## Nucleus-vacuole junction protein 2 (nvj2), Schizosaccharomyces pombe

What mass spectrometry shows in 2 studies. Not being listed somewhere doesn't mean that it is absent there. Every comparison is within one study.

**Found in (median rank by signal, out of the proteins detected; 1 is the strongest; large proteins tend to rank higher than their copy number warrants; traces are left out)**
- cultured cells: rank 2500 of 3600 (1 study)

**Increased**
- phosphate-free medium for 4 h vs before starvation — Schizosaccharomyces pombe whole-cell lysates — 1.6x
- phosphate-free medium for 8 h vs before starvation — Schizosaccharomyces pombe whole-cell lysates — 2.6x
- phosphate-free medium for 12 h vs before starvation — Schizosaccharomyces pombe whole-cell lysates — 2.8x
- phosphate-free medium for 24 h vs before starvation — Schizosaccharomyces pombe whole-cell lysates — 3.2x